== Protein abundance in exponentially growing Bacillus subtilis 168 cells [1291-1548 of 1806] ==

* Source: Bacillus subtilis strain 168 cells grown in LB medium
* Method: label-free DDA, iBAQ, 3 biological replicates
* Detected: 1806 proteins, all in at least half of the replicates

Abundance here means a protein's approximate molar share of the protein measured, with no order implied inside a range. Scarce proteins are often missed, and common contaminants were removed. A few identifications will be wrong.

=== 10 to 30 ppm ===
* bshA – N-acetyl-alpha-D-glucosaminyl L-malate synthase [P42982]
* citA – Citrate synthase 1 [P39119]
* hxlB – 3-hexulose-6-phosphate isomerase [P42404]
* ogt – Methylated-DNA--protein-cysteine methyltransferase, constitutive [P11742]
* smc – Chromosome partition protein Smc [P51834]
* yddR – UPF0173 protein YddR [P96655]
* yeeB – Putative ATP-dependent helicase YeeB [O34469]
* ypfA – Uncharacterized protein YpfA [P38491]
* yqhS – 3-dehydroquinate dehydratase [P54517]

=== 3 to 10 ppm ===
* acuC – Acetoin utilization protein AcuC [P39067]
* araR – Arabinose metabolism transcriptional repressor [P96711]
* artM – Arginine transport ATP-binding protein ArtM [P54537]
* artQ – Arginine transport system permease protein ArtQ [P54536]
* birA – Bifunctional ligase/repressor BirA [P0CI75]
* bsaA – Glutathione peroxidase homolog BsaA [P52035]
* cdaA – Cyclic di-AMP synthase CdaA [Q45589]
* cdaR – CdaA regulatory protein CdaR [O34659]
* cheB – Protein-glutamate methylesterase/protein-glutamine glutaminase [Q05522]
* coaBC – Coenzyme A biosynthesis bifunctional protein CoaBC [O35033]
* comFB – Competence protein ComFB [P39146]
* copA – Copper-exporting P-type ATPase [O32220]
* csbC – Probable metabolite transport protein CsbC [P46333]
* cueR – HTH-type transcriptional regulator CueR [O07586]
* cutJ – Copper transport protein CutJ [C0SP95]
* cwlQ – Bifunctional muramidase/lytic transglycosylase CwlQ [O31608]
* cysC – Probable adenylyl-sulfate kinase [O34577]
* cysE – Serine acetyltransferase [Q06750]
* dat – D-alanine aminotransferase [O07597]
* dgk – Deoxyguanosine kinase [P37530]
* dhbB – Isochorismatase [P45743]
* divIC – Cell division protein DivIC [P37471]
* dnaC – Replicative DNA helicase DnaC [P37469]
* dnmA – DNA methyltransferase A [O31504]
* dynA – Dynamin-like protein A [P54159]
* ecfT – Energy-coupling factor transporter transmembrane protein EcfT [P70972]
* ecsB – Protein EcsB [P55340]
* efeB – Deferrochelatase [P39597]
* efeU – Iron permease EfeU [P39595]
* fadH – Probable 2,4-dienoyl-CoA reductase [(2E)-enoyl-CoA-producing] [O34717]
* fapR – Transcription factor FapR [O34835]
* fhuC – Iron(3+)-hydroxamate import ATP-binding protein FhuC [P49938]
* flgK – Flagellar hook-associated protein 1 [P39810]
* flgL – Flagellar hook-associated protein 3 [P96501]
* flhA – Flagellar biosynthesis protein FlhA [P35620]
* fliI – Flagellum-specific ATP synthase [P23445]
* fliK – Probable flagellar hook-length control protein [P23451]
* folC – Dihydrofolate synthase/folylpolyglutamate synthase [Q05865]
* ftsL – Cell division protein FtsL [Q07867]
* gamR – HTH-type transcriptional repressor GamR [O31459]
* gbsR – HTH-type transcriptional repressor GbsR [P71015]
* gdpP – Cyclic-di-AMP phosphodiesterase GdpP [P37484]
* gltB – Glutamate synthase [NADPH] small chain [O34399]
* gltC – Transcriptional dual regulator GltC [P20668]
* gluP – Rhomboid protease GluP [P54493]
* glxK – Glycerate kinase [P42100]
* gmuC – PTS system oligo-beta-mannoside-specific EIIC component [O05507]
* gmuR – HTH-type transcriptional regulator GmuR [O05509]
* hemA – Glutamyl-tRNA reductase [P16618]
* hemW – Heme chaperone HemW [P54304]
* hemZ – Oxygen-independent coproporphyrinogen-III oxidase-like protein HemZ [Q796V8]
* hisI – Histidine biosynthesis bifunctional protein HisIE [O34912]
* holB – DNA polymerase III subunit delta' [P37540]
* hpr – DNA-binding transcriptional repressor ScoC [P11065]
* hutP – Hut operon positive regulatory protein [P10943]
* ilvA – L-threonine dehydratase biosynthetic IlvA [P37946]
* ilvC – Ketol-acid reductoisomerase (NADP(+)) [P37253]
* iolC – 5-dehydro-2-deoxygluconokinase [P42414]
* iolD – 3D-(3,5/4)-trihydroxycyclohexane-1,2-dione hydrolase [P42415]
* iolE – Inosose dehydratase [P42416]
* iolJ – 6-phospho-5-dehydro-2-deoxy-D-gluconate aldolase [P42420]
* ispD – 2-C-methyl-D-erythritol 4-phosphate cytidylyltransferase [Q06755]
* katE – Catalase-2 [P42234]
* kdgA – 2-dehydro-3-deoxy-phosphogluconate aldolase [P50846]
* ktrA – Ktr system potassium uptake protein A [O32080]
* ldh – L-lactate dehydrogenase [P13714]
* lipL – Octanoyl-[GcvH]:protein N-octanoyltransferase [P39648]
* lnrK – Transcriptional regulatory protein LnrK [P94439]
* lrpA – HTH-type transcriptional regulator LrpA [P96652]
* ltaS2 – Lipoteichoic acid synthase 2 [O34952]
* lysC – Aspartokinase 2 [P08495]
* lytD – Beta-N-acetylglucosaminidase [P39848]
* maa – Probable maltose O-acetyltransferase [P37515]
* maeA – NAD-dependent malic enzyme 2 [P45868]
* maeN – Na(+)-malate symporter [O05256]
* manR – Transcriptional regulator ManR [O31644]
* mccB – Cystathionine gamma-lyase [O05394]
* menD – 2-succinyl-5-enolpyruvyl-6-hydroxy-3-cyclohexene-1-carboxylate synthase [P23970]
* minJ – Cell division topological determinant MinJ [O34375]
* misCB – Membrane protein insertase MisCB [P54544]
* moaA – GTP 3',8-cyclase [P39757]
* mobA – Probable molybdenum cofactor guanylyltransferase [O31701]
* moeB – Molybdopterin-synthase adenylyltransferase [O31702]
* mrpG – Na(+)/H(+) antiporter subunit G [O05227]
* nadR – Transcription repressor NadR [P39667]
* nagB – Glucosamine-6-phosphate deaminase 1 [O35000]
* nagR – HTH-type transcriptional repressor NagR [O34817]
* nap – Uncharacterized carboxylesterase nap [P96688]
* nos – Nitric oxide synthase oxygenase [O34453]
* nth – Endonuclease III [P39788]
* nucA – DNA-entry nuclease [P12667]
* oppC – Oligopeptide transport system permease protein OppC [P24139]
* pabB – Aminodeoxychorismate synthase component 1 [P28820]
* padR – Negative transcriptional regulator PadR [P94443]
* pbpH – Penicillin-binding protein H [Q796K8]
* pksS – Polyketide biosynthesis cytochrome P450 PksS [O31785]
* polC – DNA polymerase III PolC-type [P13267]
* proI – Pyrroline-5-carboxylate reductase 2 [P54552]
* purH – Bifunctional purine biosynthesis protein PurH [P12048]
* purM – Phosphoribosylformylglycinamidine cyclo-ligase [P12043]
* racX – Broad specificity amino-acid racemase RacX [P32960]
* radA – DNA repair protein RadA [P37572]
* rapB – Response regulator aspartate phosphatase B [P70962]
* rapJ – Response regulator aspartate phosphatase J [O34327]
* rarA – Replication-associated recombination protein A [O34528]
* recX – Regulatory protein RecX [O31575]
* remB – Extracellular matrix regulatory protein B [P37525]
* resC – Cytochrome c biogenesis protein ResC [P35162]
* resE – Sensor histidine kinase ResE [P35164]
* ribD – Riboflavin biosynthesis protein RibD [P17618]
* rnhB – Ribonuclease HII [O31744]
* rodA – Peptidoglycan glycosyltransferase RodA [P39604]
* rsbQ – Sigma factor SigB regulation protein RsbQ [O07015]
* rsbU – Phosphoserine phosphatase RsbU [P40399]
* rsiX – Anti-sigma-X factor RsiX [P35166]
* rtp – Replication termination protein [P0CI76]
* ruvB – Holliday junction branch migration complex subunit RuvB [O32055]
* sat – Sulfate adenylyltransferase [O34764]
* sftA – DNA translocase SftA [C0SP86]
* sigL – RNA polymerase sigma-54 factor [P24219]
* sigM – ECF RNA polymerase sigma factor SigM [O07582]
* sinI – Protein SinI [P23308]
* sirB – Sirohydrochlorin ferrochelatase [O34632]
* spo0B – Sporulation initiation phosphotransferase B [P06535]
* spoIIIE – DNA translocase SpoIIIE [P21458]
* tagB – Teichoic acid glycerol-phosphate primase [P27621]
* thiG – Thiazole synthase [O31618]
* thiN – Thiamine pyrophosphokinase [O34664]
* thyA1 – Thymidylate synthase 1 [P0CI79]
* thyA2 – Thymidylate synthase 2 [P11044]
* tlpC – Methyl-accepting chemotaxis protein TlpC [P39209]
* tyrA – Prephenate dehydrogenase [P20692]
* uvrB – UvrABC system protein B [P37954]
* wprA – Cell wall-associated protease [P54423]
* xkdG – Putative prophage capsid protein XkdG [P54327]
* xkdN – Phage-like element PBSX protein XkdN [P54333]
* yabB – Probable RNA methyltransferase YabB [P37543]
* yabE – Putative cell wall shaping protein YabE [P37546]
* ybaR – Putative sulfate transporter YbaR [P55189]
* ybbK – Uncharacterized protein YbbK [Q45584]
* ybxB – Uncharacterized protein YbxB [P37872]
* ybzH – Uncharacterized HTH-type transcriptional regulator YbzH [C0H3S9]
* ycbG – Uncharacterized HTH-type transcriptional regulator YcbG [P42239]
* ycbN – Uncharacterized ABC transporter ATP-binding protein YcbN [P42246]
* ycbR – Uncharacterized protein YcbR [P42250]
* yccK – Uncharacterized oxidoreductase YccK [P46905]
* ycdF – Glucose 1-dehydrogenase 2 [P80869]
* yclM – Aspartokinase 3 [P94417]
* ydaD – General stress protein 39 [P80873]
* ydaF – Putative ribosomal N-acetyltransferase YdaF [P96579]
* ydbA – Uncharacterized protein YdbA [P96596]
* ydbC – Uncharacterized protein YdbC [P96598]
* ydbD – Manganese catalase [P80878]
* yddM – Uncharacterized protein YddM [P96650]
* ydeJ – Uncharacterized lipoprotein YdeJ [P96667]
* ydhC – Uncharacterized HTH-type transcriptional regulator YdhC [O05494]
* ydhE – Uncharacterized UDP-glucosyltransferase YdhE [O05496]
* ydjP – AB hydrolase superfamily protein YdjP [O34592]
* yesJ – Uncharacterized N-acetyltransferase YesJ [O31513]
* yezE – Uncharacterized HTH-type transcriptional regulator YezE [Q7WY76]
* yfhB – Uncharacterized isomerase YfhB [O31570]
* yfjL – Uncharacterized protein YfjL [P40773]
* yfjR – Uncharacterized oxidoreductase YfjR [O34969]
* yfmQ – Uncharacterized protein YfmQ [O06475]
* yfnB – Putative HAD-hydrolase YfnB [O06480]
* ygaC – Nucleoside triphosphate/diphosphate phosphatase [Q796Z1]
* yhbE – Uncharacterized protein YhbE [P39132]
* yhcA – Uncharacterized MFS-type transporter YhcA [P54585]
* yhcT – Uncharacterized RNA pseudouridine synthase YhcT [P54604]
* yhdN – Aldo-keto reductase YhdN [P80874]
* yjcP – Uncharacterized protein YjcP [O31638]
* yjzE – Uncharacterized protein YjzE [C0H3Y9]
* yknZ – Uncharacterized ABC transporter permease YknZ [O31712]
* ykpB – Uncharacterized oxidoreductase YkpB [O31717]
* ykqA – Putative gamma-glutamylcyclotransferase YkqA [P39759]
* ykrK – Uncharacterized protein YkrK [O31656]
* ykuM – Uncharacterized HTH-type transcriptional regulator YkuM [O34827]
* ykuP – Probable flavodoxin 2 [O34589]
* ykyA – Uncharacterized lipoprotein YkyA [P21884]
* yloC – Endoribonuclease YloC [O34441]
* ylxF – FlaA locus 22.9 kDa protein [P23454]
* ylxG – FlaA locus uncharacterized protein YlxG [P23455]
* yneB – Resolvase homolog YneB [Q45057]
* yneP – Putative acyl-CoA thioesterase YneP [Q45061]
* yobI – Uncharacterized membrane protein YobI [O34784]
* yobM/yokH – Uncharacterized protein YobM [O34377]
* yocH – Cell wall-binding protein YocH [O34669]
* yocK – General stress protein 16O [P80872]
* yokD – SPbeta prophage-derived aminoglycoside N(3')-acetyltransferase-like protein YokD [O32003]
* yokJ – Immunity protein YokJ [O31997]
* yolI – Probable tautomerase YolI [O34882]
* yomJ – SPbeta prophage-derived uncharacterized membrane protein YomJ [O31975]
* yomK – SPbeta prophage-derived uncharacterized protein YomK [O31974]
* yopJ – SPbeta prophage-derived uncharacterized protein YopJ [O31928]
* yorC – SPbeta prophage-derived uncharacterized protein YorC [O31910]
* yozI – Uncharacterized protein YozI [O31838]
* ypbG – Uncharacterized protein YpbG [P50733]
* ypiF – Uncharacterized protein YpiF [P54391]
* ypmQ – SCO1 protein homolog [P54178]
* ypmS – Uncharacterized protein YpmS [P54179]
* ypoC – Uncharacterized protein YpoC [P39789]
* ypuI – Uncharacterized protein YpuI [P35156]
* yqbC – Uncharacterized protein YqbC [P45919]
* yqeK – Bis(5'-nucleosyl)-tetraphosphatase, symmetrical [P54456]
* yqfW – Putative nucleotidase YqfW [P54480]
* yqgB – Uncharacterized protein YqgB [P54485]
* yqhQ – Uncharacterized protein YqhQ [P54515]
* yqjA – Uncharacterized protein YqjA [P54538]
* yrkA – UPF0053 protein YrkA [P54428]
* yrvC – Uncharacterized protein YrvC [O32046]
* yrzA – Uncharacterized protein YrzA [O32030]
* yscB – Uncharacterized protein YscB [P94517]
* ysdB – Sigma-w pathway protein YsdB [P94520]
* ysoA – TPR repeat-containing protein YsoA [P94569]
* ytcD – Uncharacterized HTH-type transcriptional regulator YtcD [O34533]
* ytkK – Putative oxidoreductase YtkK [O34308]
* ytlP – RNA 2',3'-cyclic phosphodiesterase [O34570]
* ytpA – Phospholipase YtpA [O34705]
* ytpB – Tetraprenyl-beta-curcumene synthase [O34707]
* ytqA – Uncharacterized protein YtqA [O35008]
* ytrA – HTH-type transcriptional repressor YtrA [O34712]
* yttA – Uncharacterized membrane protein YttA [Q795Q5]
* yuaI – Uncharacterized N-acetyltransferase YuaI [O32075]
* yueB – ESX secretion system protein YueB [O32101]
* yuiD – Uncharacterized membrane protein YuiD [O32107]
* yunD – Uncharacterized metallophosphoesterase YunD [O32133]
* yurK – Uncharacterized HTH-type transcriptional regulator YurK [O32152]
* yusF – Uncharacterized protein YusF [O32172]
* yuxN – Uncharacterized HTH-type transcriptional regulator YuxN [P40950]
* yvaG – Uncharacterized oxidoreductase YvaG [O32229]
* yvaV – Putative HTH-type transcriptional regulator YvaV [C0SPB8]
* yvcR – Uncharacterized ABC transporter ATP-binding protein YvcR [O06980]
* yvqK – Corrinoid adenosyltransferase [O34899]
* yvrE – Putative sugar lactone lactonase YvrE [O34940]
* yvyF – Uncharacterized protein YvyF [P39807]
* ywcH – Uncharacterized protein YwcH [P39606]
* ywnA – Putative HTH-type transcriptional regulator YwnA [P71036]
* ywnH – Putative phosphinothricin acetyltransferase YwnH [P71043]
* ywoF – Uncharacterized protein YwoF [P94576]
* ywrC – Uncharacterized HTH-type transcriptional regulator YwrC [O05217]
* ywrF – Uncharacterized protein YwrF [O05220]
* yxcD – Uncharacterized protein YxcD [P46334]
* yxeM – Probable amino-acid-binding protein YxeM [P54952]
* yxjI – Uncharacterized protein YxjI [P94352]
* yybA – Uncharacterized HTH-type transcriptional regulator YybA [P37503]
* yybB – Probable metallo-hydrolase YybB [P37502]
* yybR – Uncharacterized HTH-type transcriptional regulator YybR [P37486]
* yydC – Uncharacterized protein YydC [Q45599]
* yyzM – Uncharacterized protein YyzM [C0H3V8]